Arabidopsis thaliana KAT3 (Potassium channel KAT3)

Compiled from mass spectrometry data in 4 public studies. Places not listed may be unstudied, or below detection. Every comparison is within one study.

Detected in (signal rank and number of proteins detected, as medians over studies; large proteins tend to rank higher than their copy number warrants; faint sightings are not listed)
  root: no. 1300 of 7800 (2 studies)
  seedling: no. 3500 of 5800 (1 study)

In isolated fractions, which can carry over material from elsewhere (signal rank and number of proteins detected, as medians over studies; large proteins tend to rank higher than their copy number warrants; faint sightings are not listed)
  root, plasma membrane: no. 990 of 4800 (1 study)